hybC (Hydrogenase-2, large subunit) in Mycolicibacterium smegmatis

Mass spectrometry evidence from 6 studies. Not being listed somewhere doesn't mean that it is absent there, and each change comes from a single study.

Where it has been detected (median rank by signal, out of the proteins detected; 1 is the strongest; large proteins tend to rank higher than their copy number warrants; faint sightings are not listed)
cultured cells | #520 of 3200 (4 studies, 76 to 1800)

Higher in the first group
heat shock 45 °C for 3 h vs 37 °C, wild type [Mycolicibacterium smegmatis MC2 155 cultures grown in 7H9 medium]: 4.6× (n=3)
nagA deletion vs wild type [soluble protein fraction of Mycobacterium smegmatis mc2155 cells grown in 7H9 medium]: 4.8× (n=3)
riboflavin supplementation vs none [Mycolicibacterium smegmatis wild-type cells grown to mid-log phase in 7H9 medium]: 1.6× (n=3)

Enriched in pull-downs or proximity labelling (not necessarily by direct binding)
HA-Mce4A pull-down vs HA control [anti-HA immunoprecipitates from Mycolicibacterium smegmatis mc2155 cultures]: 2.6× (n=2)